**Proteins co-purifying with ERH-mTurquoise2 from human HEK293T cells by GFP-trap pull-down**

ERH (enhancer of rudimentary homolog) is a small, highly conserved protein that forms dimers and acts as a scaffold bridging other proteins into complexes. It is implicated in pre-mRNA splicing and mRNA export, and in human cells it is needed for correct processing of JAK2 mRNA and hence for interferon-gamma signalling. ERH fused to mTurquoise2, a cyan fluorescent protein derived from GFP, was expressed in HEK293T cells and captured with an anti-GFP nanobody resin. Untransfected cells processed the same way serve as the background control.

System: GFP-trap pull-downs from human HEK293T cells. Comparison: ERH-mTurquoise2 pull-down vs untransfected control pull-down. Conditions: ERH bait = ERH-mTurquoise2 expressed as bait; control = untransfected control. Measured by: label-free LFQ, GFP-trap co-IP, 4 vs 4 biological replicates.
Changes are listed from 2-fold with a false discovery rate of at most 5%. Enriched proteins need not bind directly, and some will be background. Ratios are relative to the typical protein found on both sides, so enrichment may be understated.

Of 2132 proteins compared, 5 were enriched.

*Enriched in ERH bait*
  POLDIP3 Polymerase delta-interacting protein 3 [170-fold, 4/4 agree]
  ERH Enhancer of rudimentary homolog [22-fold, 4/4 agree]
  BCLAF1 Bcl-2-associated transcription factor 1 [8.7-fold, 4/4 agree]
  THRAP3 Thyroid hormone receptor-associated protein 3 [7.9-fold, 4/4 agree]
  CHTOP Chromatin target of PRMT1 protein [3.4-fold, 4/4 agree]

Apart from the bait itself, enriched proteins include POLDIP3, which is described as a direct ERH binder, BCLAF1 and its homologue THRAP3, both splicing and mRNA export factors, and CHTOP, an adaptor of the TREX mRNA export complex. The bait was overexpressed, and a pull-down cannot tell direct contacts from indirect ones within larger complexes.